**Cct3 – T-complex protein 1 subunit gamma in Mus musculus (entries 1 to 297 of 595)**

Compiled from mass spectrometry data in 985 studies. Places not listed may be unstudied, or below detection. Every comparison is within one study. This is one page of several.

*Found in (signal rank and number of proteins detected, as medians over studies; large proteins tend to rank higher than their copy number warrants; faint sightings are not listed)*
NSC-34 cells | rank 30 of 6300 (1 study)
gastruloids | rank 31 of 5000 (1 study)
spermatogonia | rank 40 of 5900 (2 studies, 38 to 43)
spermatocytes | rank 44 of 7000 (1 study)
mini-oocytes | rank 48 of 6000 (1 study)
B16-F10 cells | rank 55 of 7400 (1 study)
head | rank 49 of 5800 (1 study)
muscle satellite cells | rank 35 of 2700 (1 study)
N9 microglia | rank 55 of 6300 (1 study)
somites | rank 60 of 7500 (1 study)
blood progenitor cells | rank 64 of 8300 (1 study)
round spermatids | rank 58 of 6100 (2 studies, 33 to 83)
LM3 cells | rank 57 of 5800 (1 study)
anterior presomitic mesoderm | rank 66 of 7500 (1 study)
MH22a cells | rank 61 of 6300 (1 study)
Ba/F3 cells | rank 60 of 4900 (3 studies, 43 to 83)
embryo head | rank 74 of 7400 (1 study)
retinal progenitor cells | rank 61 of 4700 (1 study)
induced regulatory T cells | rank 56 of 3800 (1 study)
posterior presomitic mesoderm | rank 79 of 7400 (1 study)
CLU177 cells | rank 62 of 4100 (1 study)
activated CD4+ T cells | rank 67 of 4600 (2 studies, 57 to 77)
neocortex | rank 74 of 5100 (1 study)
embryo | rank 80 of 5400 (2 studies, 29 to 130)
activated B cells | rank 100 of 7800 (2 studies, 99 to 100)
LLC cells | rank 86 of 5500 (1 study)
naive CD8+ T cells | rank 80 of 4700 (2 studies, 14 to 150)
fibroblasts | rank 94 of 6400 (2 studies, 65 to 120)
ML-1 cells | rank 99 of 7000 (1 study)
B16 cells | rank 89 of 5600 (1 study)
T-cell blasts | rank 77 of 4100 (1 study)
sperm | rank 78 of 4200 (3 studies, 69 to 180)
neural progenitor cells | rank 60 of 2400 (3 studies, 56 to 130)
preMegE bone marrow progenitors | rank 82 of 4200 (1 study)
NCU10K cells | rank 76 of 3600 (1 study)
cytotoxic T cells | rank 100 of 6600 (5 studies, 86 to 140)
preCFU-E bone marrow progenitors | rank 86 of 4400 (1 study)
TtT/GF cells | rank 58 of 2000 (1 study)
MPC3 cells | rank 66 of 2500 (1 study)
E0771 cells | rank 100 of 6000 (1 study)
spinal cord neural stem cells | rank 99 of 5400 (1 study)
testis | rank 99 of 5200 (9 studies, middle half 58 to 110)
MutuDC cells | rank 110 of 6400 (1 study)
lymph node T cells | rank 120 of 7000 (1 study)
tail tendon | rank 70 of 2300 (1 study)
Th2 cells | rank 120 of 7200 (2 studies, 120 to 130)
hepatocellular carcinoma tumor | rank 49 of 1100 (1 study)
neuroblastoma tumor | rank 140 of 8200 (2 studies, 100 to 170)
Th17 cells | rank 100 of 4600 (2 studies, 56 to 150)
cortical neurons (Mus musculus with West Nile virus) | rank 100 of 4800 (1 study)
embryonic cerebral cortex | rank 120 of 6200 (2 studies)
AML cells | rank 120 of 5600 (1 study)
activated splenocytes | rank 110 of 5000 (1 study)
embryonic stem cells | rank 110 of 4900 (26 studies, middle half 56 to 160)
iKras PDAC cells | rank 120 of 5100 (1 study)
bone marrow pro/pre-B cells | rank 100 of 4200 (1 study)
pericytes | rank 120 of 5000 (1 study)
CD8+ T cells | rank 140 of 6500 (15 studies, middle half 110 to 220)
fetal liver HSPCs | rank 100 of 3800 (1 study)
kidney medullary cells | rank 110 of 4200 (1 study)
NIH-3T3 cells | rank 110 of 4300 (9 studies, middle half 76 to 140)
preosteoclasts | rank 130 of 5600 (1 study)
Pfa1 cells | rank 110 of 4100 (1 study)
lung adenocarcinoma cells | rank 130 of 5500 (1 study)
B cells | rank 140 of 6000 (3 studies, 130 to 200)
bEnd.3 cells | rank 130 of 5300 (2 studies)
BV-2 cells | rank 140 of 6000 (5 studies, 64 to 200)
Neuro-2a cells | rank 140 of 5200 (4 studies, 100 to 330)
pluripotent stem cells | rank 160 of 7000 (1 study)
naive CD4+ T cells | rank 110 of 3500 (4 studies, 50 to 150)
lens fiber cells | rank 93 of 2300 (1 study)
small cell lung cancer cells | rank 150 of 5700 (1 study)
cortical astrocytes | rank 120 of 3900 (2 studies, 89 to 150)
spleen B cells | rank 150 of 5900 (2 studies, 140 to 160)
pancreatic cancer organoids | rank 140 of 5100 (1 study)
Hoxb8 progenitor cells | rank 140 of 4800 (1 study)
spleen T cells | rank 120 of 3300 (1 study)
thymus | rank 180 of 7800 (3 studies, 79 to 360)
osteoclasts | rank 120 of 3400 (1 study)
full-grown oocytes | rank 120 of 3200 (2 studies, 76 to 150)
Hoxb8-FL cells | rank 100 of 2600 (1 study)
cortical neurons | rank 140 of 4900 (9 studies, middle half 96 to 200)
C2C12 cells | rank 180 of 7200 (1 study)
blood myeloid cells | rank 160 of 6000 (1 study)
germinal vesicle oocytes | rank 130 of 3800 (2 studies, 93 to 160)
lung tumor | rank 150 of 5000 (2 studies, 110 to 180)
mIMCD-3 cells | rank 150 of 5100 (2 studies, 96 to 200)
lens | rank 120 of 3100 (2 studies, 100 to 130)
lung tumor-derived cells | rank 90 of 1800 (1 study)
cardiac outflow tract | rank 170 of 6200 (1 study)
neural stem cells | rank 130 of 3600 (4 studies, 39 to 200)
lung fibroblasts | rank 180 of 7100 (1 study)
spinal cord stem cell cultures | rank 150 of 4900 (1 study)
nucleus pulposus | rank 140 of 4300 (1 study)
embryonic fibroblasts | rank 150 of 4800 (26 studies, middle half 120 to 240)
MEF cells | rank 160 of 5100 (1 study)
blastocyst | rank 140 of 4200 (5 studies, 89 to 310)
T cells | rank 160 of 5100 (4 studies, 140 to 220)
oocytes | rank 100 of 2000 (9 studies, middle half 98 to 180)
late 2-cell embryo | rank 170 of 5200 (2 studies, 110 to 230)
CGR8 cells | rank 180 of 6000 (1 study)
reprogrammed hepatocytes | rank 150 of 3800 (1 study)
RAW264.7 cells | rank 150 of 3800 (6 studies, 93 to 1000)
primary neurons | rank 170 of 5000 (2 studies, 100 to 240)
PMJ2-R cells | rank 47 of 370 (1 study)
glomeruli | rank 250 of 9700 (1 study)
neural retina | rank 200 of 6200 (2 studies, 170 to 220)
late 1-cell embryo | rank 180 of 5200 (2 studies, 110 to 260)
immortalized macrophages | rank 150 of 3400 (2 studies, 27 to 270)
inhibitory forebrain neurons | rank 160 of 3800 (1 study)
CD4+ T cells | rank 200 of 6100 (9 studies, middle half 170 to 220)
intestinal organoids | rank 180 of 4600 (3 studies, 85 to 180)
skin fibroblasts | rank 190 of 5400 (1 study)
distal colon | rank 200 of 6000 (1 study)
ovary | rank 220 of 6900 (2 studies, 190 to 250)
bone marrow monocytes | rank 170 of 4100 (1 study)
cortical cultures (Mus musculus with Human alphaherpesvirus 1) | rank 170 of 4100 (1 study)
lymph node fibroblastic reticular cells | rank 140 of 2800 (1 study)
Y1 cells | rank 160 of 3400 (1 study)
morula | rank 140 of 2400 (4 studies, 91 to 690)
hepatoma cells | rank 260 of 8600 (1 study)
MII oocytes | rank 170 of 3800 (4 studies, 110 to 270)
activated T cells | rank 130 of 2300 (1 study)
reticulocytes | rank 120 of 2000 (1 study)
KPK cells | rank 170 of 3700 (1 study)
RAW264.7 cells (Mus musculus with Streptococcus suis) | rank 150 of 2800 (1 study)
pulmonary artery smooth muscle cells | rank 130 of 2200 (1 study)
8-cell embryo | rank 120 of 1900 (4 studies, 96 to 150)
natural killer cells | rank 190 of 4600 (2 studies, 170 to 210)
3T3-L1 adipocytes | rank 160 of 3000 (1 study)
pancreatic epithelial cells | rank 220 of 5400 (1 study)
hippocampal neurons | rank 250 of 7300 (2 studies, 230 to 270)
suprachiasmatic nucleus | rank 120 of 1500 (1 study)
primary myoblasts | rank 210 of 5000 (2 studies, 200 to 220)
Pfa1 embryonic fibroblasts | rank 130 of 1900 (1 study)
proximal colon | rank 230 of 5900 (1 study)
BMA3.1A7 cells | rank 220 of 5500 (1 study)
dorsal root ganglion | rank 270 of 7900 (3 studies, 250 to 360)
cultured hippocampal neurons | rank 200 of 4400 (1 study)
cortico-hippocampal neurons | rank 190 of 3800 (1 study)
hematopoietic progenitor cells | rank 250 of 6600 (1 study)
spleen | rank 240 of 6100 (13 studies, middle half 170 to 280)
cortical thymic epithelial cells | rank 170 of 2900 (1 study)
cardiac endothelial cells | rank 150 of 2100 (1 study)
AML12 cells | rank 210 of 4100 (3 studies, 81 to 280)
liver sinusoidal endothelial cells | rank 260 of 6500 (1 study)
pancreatic islets | rank 250 of 5500 (7 studies, 110 to 370)
colon crypt stem cells | rank 130 of 1600 (1 study)
cortical cultures | rank 170 of 2700 (2 studies, 120 to 220)
alveolar type 2 cells | rank 210 of 3700 (1 study)
prefrontal cortex | rank 260 of 5600 (4 studies, 140 to 360)
IMG microglial cells | rank 300 of 7700 (2 studies, 240 to 360)
LSK hematopoietic stem and progenitor cells | rank 140 of 1500 (1 study)
J774A.1 macrophages | rank 35 of 98 (1 study)
4-cell embryo | rank 150 of 1700 (4 studies, 110 to 170)
C2C12 myoblasts | rank 150 of 1700 (1 study)
peripheral nerve | rank 200 of 2900 (1 study)
tenocytes | rank 280 of 6200 (1 study)
immortalized bone marrow-derived macrophages | rank 240 of 4400 (5 studies, 79 to 420)
skeletal muscle endothelial cells | rank 100 of 810 (1 study)
MIN6 cells | rank 280 of 5600 (2 studies, 170 to 390)
bone marrow neutrophils | rank 230 of 3700 (4 studies, 81 to 450)
olfactory bulb | rank 220 of 3600 (3 studies, 190 to 320)
diaphragm | rank 290 of 6100 (1 study)
jejunum | rank 250 of 4500 (4 studies, 160 to 1300)
podocytes | rank 280 of 5500 (2 studies, 140 to 420)
cortical projection neurons | rank 140 of 1400 (1 study)
forebrain | rank 260 of 4700 (2 studies, 240 to 280)
pre-B cells | rank 210 of 3000 (2 studies, 69 to 350)
heart endothelial cells | rank 110 of 820 (1 study)
colon tuft cells | rank 110 of 830 (1 study)
J774A.1 cells | rank 220 of 3200 (2 studies, 170 to 270)
2-cell embryo | rank 170 of 1800 (2 studies, 160 to 180)
1-cell embryo | rank 180 of 2000 (2 studies)
lineage-negative bone marrow cells | rank 250 of 4000 (1 study)
dorsal root ganglion macrophages | rank 170 of 1900 (1 study)
cancer-associated fibroblasts | rank 300 of 5500 (1 study)
pancreatic cancer cells | rank 350 of 7100 (1 study)
lung neutrophils | rank 260 of 4000 (2 studies, 250 to 280)
EpH4 cells | rank 180 of 1800 (1 study)
spinal cord macrophages | rank 390 of 8400 (1 study)
bone marrow | rank 220 of 2600 (5 studies, 160 to 510)
monocytic MDSCs | rank 180 of 1900 (1 study)
colon epithelial cells | rank 290 of 4700 (5 studies, 94 to 620)
thalamus | rank 310 of 5200 (2 studies, 200 to 430)
leukemia stem cells | rank 340 of 6100 (2 studies, 270 to 400)
metaphase II oocytes | rank 180 of 1600 (1 study)
bone marrow-derived macrophages | rank 260 of 3600 (13 studies, middle half 180 to 360)
colon absorptive progenitor cells | rank 180 of 1600 (1 study)
mixed forebrain culture | rank 260 of 3300 (1 study)
blood basophils | rank 270 of 3700 (1 study)
cultured microglia | rank 370 of 7000 (1 study)
peritoneal mast cells | rank 310 of 4700 (1 study)
retina | rank 250 of 3000 (16 studies, middle half 120 to 350)
marginal zone B cells | rank 320 of 4900 (1 study)
splenic marginal zone B cells | rank 320 of 4900 (1 study)
C2C12 myotubes | rank 280 of 3700 (4 studies, 160 to 400)
midbrain | rank 330 of 5100 (1 study)
gastric epithelial cells | rank 310 of 4400 (1 study)
bone marrow inflammatory monocytes | rank 380 of 6700 (1 study)
embryonic heart ventricle | rank 100 of 500 (1 study)
Hepa 1-6 cells | rank 370 of 6100 (2 studies, 170 to 560)
liver endothelial cells | rank 300 of 4100 (1 study)
cerebral cortex | rank 320 of 4400 (16 studies, middle half 210 to 440)
splenic CD4+ T cells | rank 200 of 1700 (1 study)
calvarial osteoblasts | rank 330 of 4800 (1 study)
peritoneal exudate cells | rank 330 of 4700 (1 study)
forebrain excitatory neurons | rank 330 of 4700 (1 study)
colon (Mus musculus with Citrobacter rodentium) | rank 340 of 4700 (1 study)
ventral tegmental area | rank 280 of 3200 (1 study)
bone marrow-derived dendritic cells (Mus musculus with Murine coronavirus) | rank 250 of 2600 (1 study)
bone marrow-derived dendritic cells | rank 260 of 2900 (2 studies, 240 to 290)
alveolar macrophages | rank 320 of 4000 (1 study)
bone marrow stromal cells | rank 140 of 800 (1 study)
colon epithelium (Mus musculus with Citrobacter rodentium) | rank 400 of 6300 (1 study)
brain | rank 330 of 4400 (48 studies, middle half 270 to 440)
striatum | rank 350 of 4700 (11 studies, middle half 340 to 420)
γδT17 cells | rank 400 of 6100 (1 study)
brainstem | rank 360 of 5000 (2 studies, 220 to 510)
colon | rank 300 of 3300 (12 studies, middle half 240 to 330)
hippocampus | rank 330 of 4100 (48 studies, middle half 250 to 430)
hematopoietic stem cells | rank 210 of 1500 (3 studies, 170 to 220)
colon enterocytes | rank 200 of 1500 (1 study)
hypothalamus | rank 330 of 3900 (9 studies, middle half 220 to 510)
astrocytes | rank 440 of 6800 (2 studies, 95 to 790)
Hoxb8-derived neutrophils | rank 340 of 3900 (1 study)
forearm bone | rank 440 of 6400 (1 study)
colon secretory progenitor cells | rank 180 of 1100 (1 study)
cecum | rank 360 of 4200 (1 study)
sciatic nerve | rank 420 of 5500 (6 studies, 160 to 700)
Hoxb8-derived macrophages | rank 410 of 5100 (2 studies, 280 to 530)
forepaw | rank 340 of 3500 (1 study)
right atrium | rank 420 of 5500 (2 studies, 330 to 510)
sublingual gland | rank 360 of 3900 (1 study)
intestinal dendritic cells | rank 140 of 580 (1 study)
thoracic aorta | rank 520 of 7900 (1 study)
submandibular gland | rank 360 of 3900 (1 study)
hippocampal slice culture | rank 250 of 1800 (1 study)
spinal cord | rank 340 of 3300 (6 studies, 220 to 490)
pelvis | rank 460 of 6100 (1 study)
corpus callosum | rank 420 of 5100 (2 studies, 280 to 570)
paw skin | rank 490 of 6900 (2 studies, 460 to 520)
calvaria | rank 400 of 4600 (1 study)
left atrium | rank 440 of 5300 (2 studies, 340 to 540)
type II pneumocytes | rank 240 of 1600 (1 study)
muscle | rank 360 of 3500 (3 studies, 230 to 370)
intestinal crypts | rank 380 of 3800 (2 studies, 160 to 600)
GT1-7 cells | rank 380 of 3700 (1 study)
kidney glomerulus | rank 580 of 8800 (1 study)
KP-1 cells | rank 380 of 3600 (1 study)
small intestine | rank 450 of 5200 (3 studies, 230 to 770)
back skin | rank 380 of 3600 (1 study)
peritoneal macrophages | rank 520 of 6800 (1 study)
mammary tumor cells | rank 330 of 2800 (2 studies, 91 to 580)
glomerular endothelial cells | rank 400 of 4000 (1 study)
intestinal epithelial cells | rank 540 of 7300 (1 study)
right ventricle | rank 450 of 4800 (4 studies, 160 to 1500)
macrophages | rank 480 of 5500 (2 studies)
oocytes and preimplantation embryos | rank 340 of 2600 (1 study)
RIL-175 cells | rank 290 of 1900 (1 study)
cochlea | rank 240 of 1300 (1 study)
frontal cortex | rank 430 of 4200 (3 studies, 260 to 520)
left ventricle | rank 460 of 4700 (6 studies, 150 to 1600)
stomach | rank 580 of 7700 (3 studies, 460 to 580)
lung | rank 480 of 5000 (21 studies, middle half 320 to 570)
kidney | rank 480 of 4800 (28 studies, middle half 390 to 620)
aortic root | rank 340 of 2400 (1 study)
hippocampal CA pyramidal cell layer | rank 420 of 3800 (1 study)
liver | rank 460 of 4500 (97 studies, middle half 360 to 590)
muscle stem cells | rank 530 of 5900 (2 studies, 300 to 770)
dentate gyrus | rank 430 of 3800 (2 studies, 230 to 640)
mesangial cells | rank 420 of 3500 (1 study)
colonic mucus | rank 280 of 1500 (1 study)
kidney tubules | rank 560 of 6100 (2 studies, 500 to 620)
lung endothelial cells | rank 220 of 900 (1 study)
saliva | rank 380 of 2700 (1 study)
bone marrow-derived macrophages (Mus musculus with Mycobacterium avium) | rank 340 of 2100 (1 study)
femur | rank 450 of 3700 (2 studies, 440 to 460)
large intestine | rank 640 of 7300 (1 study)
skin | rank 390 of 2600 (4 studies, 260 to 510)
microglia | rank 560 of 5600 (10 studies, middle half 350 to 700)
mast cells | rank 610 of 6600 (1 study)
hepatocytes | rank 480 of 3900 (5 studies, 270 to 1600)
medial prefrontal cortex | rank 380 of 2400 (1 study)
Paneth cells | rank 530 of 4600 (1 study)
glomerulus | rank 510 of 4200 (5 studies, 280 to 980)
dentate gyrus granule cell layer | rank 480 of 3700 (1 study)
nucleus accumbens | rank 330 of 1700 (4 studies, 220 to 400)
intestinal crypt (Paneth cell-enriched) | rank 250 of 1000 (1 study)
gonadal white adipocytes | rank 700 of 7600 (1 study)
splenic red pulp macrophages | rank 640 of 6400 (1 study)
cerebellum | rank 480 of 3500 (12 studies, middle half 370 to 500)
gonadal adipose tissue | rank 660 of 6400 (1 study)
cardiomyocytes | rank 360 of 1800 (3 studies, 360 to 570)
visceral adipose tissue | rank 690 of 6300 (2 studies, 650 to 730)
Purkinje cells | rank 450 of 2600 (1 study)
small intestine epithelium | rank 580 of 4200 (2 studies, 500 to 660)